## 5567793 NADH dehydrogenase [ubiquinone] 1 alpha subcomplex subunit 6 in Aedes aegypti

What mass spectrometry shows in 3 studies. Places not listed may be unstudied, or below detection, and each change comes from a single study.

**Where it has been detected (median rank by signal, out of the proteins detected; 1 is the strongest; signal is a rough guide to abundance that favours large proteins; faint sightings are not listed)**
- adult female: no. 140 of 450 (1 study)
- larva: no. 400 of 860 (1 study)
- midgut: no. 740 of 2900 (1 study)
- testis (Aedes aegypti with Wolbachia pipientis): no. 1100 of 2400 (1 study)

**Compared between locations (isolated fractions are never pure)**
- early embryo vs testis [Aedes aegypti]: quantified only in testis (n=3)